**Urine proteome of men with T1 stage bladder cancer (1 to 205 of 411)**

Mid-stream second-void urine was collected from men whose bladder cancer was pathologically staged as T1, meaning the tumour had invaded the lamina propria beneath the urothelium but not the muscle wall. Samples were taken before any treatment, and the group includes patients whose cancer later recurred and patients whose cancer did not. Urinary proteins come mainly from blood plasma filtered or leaking into the urinary tract, from the kidney and from the bladder lining and any tumour or immune cells shed into it.

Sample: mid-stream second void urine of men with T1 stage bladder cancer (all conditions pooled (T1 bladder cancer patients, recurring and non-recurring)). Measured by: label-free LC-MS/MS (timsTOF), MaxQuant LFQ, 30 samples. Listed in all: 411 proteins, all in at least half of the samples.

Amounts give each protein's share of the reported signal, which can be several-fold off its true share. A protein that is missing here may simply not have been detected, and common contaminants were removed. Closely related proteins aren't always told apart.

1. ALB [P02768] | 17%
2. IGKC [P01834] | 6%
3. AMBP [P02760] | 3.9%
4. IGHG1 [P01857] | 3.5%
5. IGLC3/IGLC2 [P0DOY3] | 3.3%
6. C1R [P00736] | 2.4%, detected in 28 of 30
7. ORM1 [P02763] | 2.4%
8. TF [P02787] | 2.4%
9. PTGDS [P41222] | 2%
10. APOA1 [P02647] | 2%
11. IGHA1 [P01876] | 1.7%
12. CD59 [P13987] | 1.6%
13. IGHG2 [P01859] | 1.6%
14. PSAP [P07602] | 1.4%
15. HP [P00738] | 1.3%
16. AZGP1 [P25311] | 1.2%
17. KNG1 [P01042] | 1.2%
18. SERPINA1 [P01009] | 1.2%
19. ORM2 [P19652] | 1.1%
20. HPX [P02790] | 1%
21. RNASE1 [P07998] | 0.93%
22. UMOD [P07911] | 0.9%
23. HBB [P68871] | 0.89%
24. APOD [P05090] | 0.89%
25. WFDC2 [Q14508] | 0.89%
26. IGHG4 [P01861] | 0.87%
27. ITIH4 [Q14624] | 0.82%
28. PGA5/PGA3/PGA4 [P0DJD9] | 0.69%, detected in 29 of 30
29. IGKV3-20 [P01619] | 0.68%, detected in 28 of 30
30. GC [P02774] | 0.68%
31. AHSG [P02765] | 0.62%
32. F2 [P00734] | 0.61%
33. FGB [P02675] | 0.57%
34. APOA2 [P02652] | 0.56%
35. FGG [P02679] | 0.55%
36. HBA1 [P69905] | 0.54%, detected in 29 of 30
37. RNASE2 [P10153] | 0.54%
38. IGKV1-33/IGKV1D-33 [P01594] | 0.52%
39. IGKV2-28/IGKV2D-28 [A0A075B6P5] | 0.52%
40. YIPF3 [Q9GZM5] | 0.52%, detected in 29 of 30
41. SECTM1 [Q8WVN6] | 0.48%, detected in 29 of 30
42. FGA [P02671] | 0.48%
43. CLU [P10909] | 0.47%
44. IGHA2 [A0A0G2JMB2] | 0.46%
45. CD44 [P16070] | 0.45%
46. IGHG3 [P01860] | 0.44%
47. PIK3IP1 [Q96FE7] | 0.43%
48. A2M [P01023] | 0.43%
49. SPP1 [P10451] | 0.43%
50. A1BG [P04217] | 0.4%
51. APOH [P02749] | 0.4%
52. TFF2 [Q03403] | 0.4%
53. C3 [P01024] | 0.39%
54. LRG1 [P02750] | 0.34%
55. SERPINA3 [P01011] | 0.33%, detected in 29 of 30
56. HSPG2 [P98160] | 0.33%
57. VTN [P04004] | 0.33%
58. GRN [P28799] | 0.32%
59. SERPING1 [P05155] | 0.31%
60. CP [P00450] | 0.3%
61. IGHV3-7 [P01780] | 0.3%, detected in 28 of 30
62. IGHM [P01871] | 0.29%
63. LMAN2 [Q12907] | 0.28%
64. MASP2 [O00187] | 0.28%, detected in 28 of 30
65. GSN [P06396] | 0.28%
66. GM2A [P17900] | 0.27%
67. IGLL5/IGLC1 [B9A064] | 0.26%
68. PIGR [P01833] | 0.25%
69. IGKV3-15/IGKV3D-7 [P01624] | 0.24%, detected in 29 of 30
70. SH3BGRL3 [Q9H299] | 0.23%, detected in 28 of 30
71. C4A [P0C0L4] | 0.22%
72. PLG [P00747] | 0.22%
73. AMY2A [P04746] | 0.22%
74. LGALS3BP [Q08380] | 0.21%
75. SHISA5 [Q8N114] | 0.21%, detected in 29 of 30
76. RBP4 [P02753] | 0.2%
77. WHAMM [Q8TF30] | 0.2%, detected in 21 of 30
78. B2M [P61769] | 0.19%
79. PGLYRP1 [O75594] | 0.18%
80. CFB [P00751] | 0.17%
81. VASN [Q6EMK4] | 0.17%, detected in 29 of 30
82. FN1 [P02751] | 0.16%
83. ACTB [P60709] | 0.15%
84. TTR [P02766] | 0.15%
85. IGFBP7 [Q16270] | 0.15%
86. CD14 [P08571] | 0.15%
87. IGHV4-34/IGHV4-38-2/IGHV4-30-4/… [P06331] | 0.15%
88. SLURP1 [P55000] | 0.15%, detected in 26 of 30
89. CDH1 [P12830] | 0.15%
90. JCHAIN [P01591] | 0.14%
91. REG1A [P05451] | 0.14%
92. SERPINC1 [P01008] | 0.14%
93. PROCR [Q9UNN8] | 0.14%
94. HRG [P04196] | 0.13%
95. SDCBP [O00560] | 0.13%, detected in 25 of 30
96. EFEMP1 [Q12805] | 0.13%
97. AGT [P01019] | 0.13%
98. ITIH2 [P19823] | 0.12%
99. VMO1 [Q7Z5L0] | 0.12%, detected in 28 of 30
100. HMCN1 [Q96RW7] | 0.12%, detected in 28 of 30
101. CDH13 [P55290] | 0.11%, detected in 28 of 30
102. KLK1 [P06870] | 0.11%, detected in 29 of 30
103. SCGB1A1 [P11684] | 0.11%, detected in 27 of 30
104. IGKV3-11/IGKV3D-11 [P04433] | 0.11%, detected in 26 of 30
105. APOC1 [P02654] | 0.11%, detected in 26 of 30
106. QPCT [Q16769] | 0.11%, detected in 29 of 30
107. APOA4 [P06727] | 0.11%, detected in 29 of 30
108. LYNX1/SLURP2 [P0DP58] | 0.11%, detected in 20 of 30
109. CFH [P08603] | 0.1%
110. IGKV4-1 [P06312] | 0.1%, detected in 28 of 30
111. ACP3 [P15309] | 0.1%, detected in 29 of 30
112. AFM [P43652] | 0.098%
113. IGHV3-74/IGHV3-66/IGHV3-30-3/… [A0A0B4J1X5] | 0.097%, detected in 20 of 30
114. COMP [P49747] | 0.096%, detected in 24 of 30
115. SERPINA6 [P08185] | 0.095%
116. DNASE1 [P24855] | 0.094%, detected in 28 of 30
117. PGLYRP2 [Q96PD5] | 0.094%
118. EGF [P01133] | 0.089%
119. CST3 [P01034] | 0.089%
120. ITIH1 [P19827] | 0.089%
121. SULF2 [Q8IWU5] | 0.088%, detected in 17 of 30
122. LCN2 [P80188] | 0.087%
123. CD27 [P26842] | 0.087%, detected in 23 of 30
124. PI16 [Q6UXB8] | 0.086%, detected in 28 of 30
125. CD55 [P08174] | 0.084%, detected in 29 of 30
126. ATRN [O75882] | 0.083%, detected in 29 of 30
127. NID1 [P14543] | 0.083%
128. C7 [P10643] | 0.083%
129. UBC [P0CG48] | 0.082%, detected in 27 of 30
130. FBN1 [P35555] | 0.082%
131. GAA [P10253] | 0.082%
132. CTSD [P07339] | 0.081%
133. LAIR1 [Q6GTX8] | 0.081%, detected in 27 of 30
134. S100A6 [P06703] | 0.078%, detected in 28 of 30
135. C4BPA [P04003] | 0.077%, detected in 26 of 30
136. IGHV1-18 [A0A0C4DH31] | 0.075%, detected in 22 of 30
137. IGHV3-30-5/IGHV3-30 [P0DP03] | 0.075%, detected in 24 of 30
138. LTF [P02788] | 0.074%
139. TFF1 [P04155] | 0.073%, detected in 24 of 30
140. IGHV5-51 [A0A0C4DH38] | 0.072%
141. APOB [P04114] | 0.071%
142. CFI [P05156] | 0.07%
143. SERPINA5 [P05154] | 0.069%
144. IGHV1-69/IGHV1-69D [P01742] | 0.068%, detected in 18 of 30
145. C4B [P0C0L5] | 0.067%, detected in 23 of 30
146. COL15A1 [P39059] | 0.067%, detected in 22 of 30
147. C9 [P02748] | 0.066%
148. CD300LG [Q6UXG3] | 0.066%, detected in 29 of 30
149. PSCA [O43653] | 0.065%, detected in 20 of 30
150. SERPIND1 [P05546] | 0.065%, detected in 29 of 30
151. FBLN1 [P23142] | 0.065%
152. LYVE1 [Q9Y5Y7] | 0.065%, detected in 29 of 30
153. AXL [P30530] | 0.065%, detected in 28 of 30
154. IL18BP [O95998] | 0.063%, detected in 26 of 30
155. TPP1 [O14773] | 0.062%, detected in 25 of 30
156. CLEC3B [P05452] | 0.061%, detected in 29 of 30
157. IGLV1-47 [P01700] | 0.06%, detected in 20 of 30
158. CADM4 [Q8NFZ8] | 0.06%, detected in 29 of 30
159. C1S [P09871] | 0.06%, detected in 26 of 30
160. SERPINA7 [P05543] | 0.059%
161. BTN2A2/BTN2A1 [Q8WVV5] | 0.058%, detected in 23 of 30
162. CPN2 [P22792] | 0.058%, detected in 29 of 30
163. KLK3 [P07288] | 0.057%, detected in 24 of 30
164. HAVCR2 [Q8TDQ0] | 0.057%, detected in 27 of 30
165. LUM [P51884] | 0.057%, detected in 29 of 30
166. CTSC [P53634] | 0.055%, detected in 28 of 30
167. CTSB [P07858] | 0.055%, detected in 28 of 30
168. APOE [P02649] | 0.055%, detected in 29 of 30
169. S100P [P25815] | 0.055%
170. LRP2 [P98164] | 0.054%
171. ENPEP [Q07075] | 0.054%, detected in 22 of 30
172. FOLR1 [P15328] | 0.054%, detected in 29 of 30
173. SPINK1 [P00995] | 0.053%, detected in 23 of 30
174. LAMP2 [P13473] | 0.052%, detected in 25 of 30
175. COL6A1 [P12109] | 0.05%
176. CUBN [O60494] | 0.05%
177. MUC1 [P15941] | 0.05%, detected in 27 of 30
178. NAGLU [P54802] | 0.05%, detected in 29 of 30
179. ROBO4 [Q8WZ75] | 0.049%, detected in 27 of 30
180. SIRPA/SIRPB1 [P78324] | 0.049%, detected in 25 of 30
181. IGHV3-73 [A0A0B4J1V6] | 0.049%, detected in 16 of 30
182. LTBP2 [Q14767] | 0.049%, detected in 22 of 30
183. ANPEP [P15144] | 0.049%
184. CD248 [Q9HCU0] | 0.048%, detected in 26 of 30
185. PRNP [P04156] | 0.048%, detected in 23 of 30
186. AGRN [O00468] | 0.048%, detected in 27 of 30
187. PRSS8 [Q16651] | 0.047%, detected in 24 of 30
188. S100A11 [P31949] | 0.047%
189. SERPINF1 [P36955] | 0.047%, detected in 28 of 30
190. LCAT [P04180] | 0.046%, detected in 29 of 30
191. NUTF2 [P61970] | 0.046%, detected in 28 of 30
192. NPC2 [P61916] | 0.046%, detected in 28 of 30
193. IGLV3-19 [P01714] | 0.046%, detected in 26 of 30
194. S100A9 [P06702] | 0.046%, detected in 21 of 30
195. PROZ [P22891] | 0.045%, detected in 29 of 30
196. INAFM2 [P0DMQ5] | 0.045%, detected in 22 of 30
197. CTBS [Q01459] | 0.045%, detected in 29 of 30
198. NGFR [P08138] | 0.045%, detected in 28 of 30
199. AMY2B [P19961] | 0.045%, detected in 24 of 30
200. VCAM1 [P19320] | 0.044%, detected in 25 of 30
201. ENDOD1 [O94919] | 0.043%, detected in 28 of 30
202. S100A8 [P05109] | 0.043%, detected in 17 of 30
203. PCOLCE [Q15113] | 0.043%, detected in 26 of 30
204. CTSA [P10619] | 0.043%, detected in 27 of 30
205. CSF1 [P09603] | 0.042%, detected in 28 of 30

Plasma proteins lead the list: albumin, immunoglobulin chains, transferrin and acute-phase proteins such as alpha-1-acid glycoprotein and alpha-1-antitrypsin. Proteins characteristic of normal urine, including protein AMBP, prostaglandin-H2 D-isomerase, uromodulin from the kidney tubule and CD59, also rank high. Haemoglobin and fibrinogen chains point to some blood in the samples, which is common in bladder cancer.